# Caenorhabditis elegans Trehalase (tre-1)

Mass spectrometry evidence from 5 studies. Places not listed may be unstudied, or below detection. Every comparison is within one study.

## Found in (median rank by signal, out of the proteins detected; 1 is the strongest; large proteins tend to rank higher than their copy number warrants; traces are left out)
  young adult: no. 2800 of 4900 (1 study)
  whole organism: no. 3300 of 5300 (1 study)

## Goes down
  UV-B (60 mJ/cm2, 6 h) vs mock treatment — whole L1 larvae of Caenorhabditis elegans (wild type N2) — 1.6-fold (n=5)
  UV-B (60 mJ/cm2, 6 h) vs mock treatment — whole L1 larvae of Caenorhabditis elegans lin-52(n771) mutants — 1.7-fold (n=5)
  added Hsp17 vs no added chaperone — soluble fraction of lysate from non-synchronized hsp-17 deletion Caenorhabditis elegans heated at 37 °C — 1.8-fold (n=4)
  daf-2(e1370) vs wild type, both at day 15 of adulthood — whole adult C. elegans worms — quantified only in WT day 15 (n=4)